# Serine/threonine-protein kinase Nek11 (NEK11), Homo sapiens

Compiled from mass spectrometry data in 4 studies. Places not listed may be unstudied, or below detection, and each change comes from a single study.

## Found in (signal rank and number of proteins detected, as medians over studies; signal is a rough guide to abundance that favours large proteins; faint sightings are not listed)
- monocyte-derived macrophages	#3100 of 5700 (1 study)

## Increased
- day 3 vs day 0 of neuronal induction, 2D culture [human ReNcell neural stem cells differentiated into neurons]: 4.4-fold (n=2)
- day 8 vs day 0 of neuronal induction, 2D culture [human ReNcell neural stem cells differentiated into neurons]: 5.8-fold (n=2)
- day 18 vs day 0 of neuronal induction, 2D culture [human ReNcell neural stem cells differentiated into neurons]: 3.5-fold (n=2)
- day 3 vs day 0 of neuronal induction, 3D culture [human ReNcell neural stem cells differentiated into neurons]: 2.6-fold (n=2); this study has 2 more such comparisons

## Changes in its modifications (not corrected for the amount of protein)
- S387 phosphorylation (Q8NG66): 10% serum (10 min) vs untreated [human cardiac myocytes (HCM) in culture]: 4.4-fold lower (n=4)
- S387 phosphorylation (Q8NG66): 10% serum (10 min) vs untreated [human DLD-1 cells]: 2.8-fold lower (n=4)
- Y29 phosphorylation (Q8NG66): brigatinib (2.5 µM, 24 h) vs untreated [human OVCAR-8 ovarian cancer cells]: 2.4-fold lower (n=3)